**Monooxygenase 1 (MO1) in Arabidopsis thaliana**

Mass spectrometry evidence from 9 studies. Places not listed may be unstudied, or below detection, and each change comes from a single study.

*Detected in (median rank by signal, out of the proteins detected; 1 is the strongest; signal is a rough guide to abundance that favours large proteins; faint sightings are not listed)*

shoot; #2500 of 4400 (3 studies, 1900 to 2800)
seedling; #3200 of 5800 (2 studies, 2000 to 4400)
root; #3500 of 6400 (2 studies, 2700 to 4400)
whole plant; #4000 of 7600 (2 studies, 1000 to 7000)

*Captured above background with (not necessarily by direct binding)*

AHA-labelled click enrichment vs no-AHA control [click-enriched newly synthesized proteins from Arabidopsis thaliana seedlings]: 2.2x (n=4)
TurboID-ROP6 pull-down vs TurboID-YFP alone, both mock-treated [streptavidin pull-downs from 7-day-old Arabidopsis thaliana seedlings expressing TurboID-Venus-ROP6 vs streptavidin pull-downs from 7-day-old Arabidopsis thaliana seedlings expressing TurboID-YFP]: 7.5x (n=3)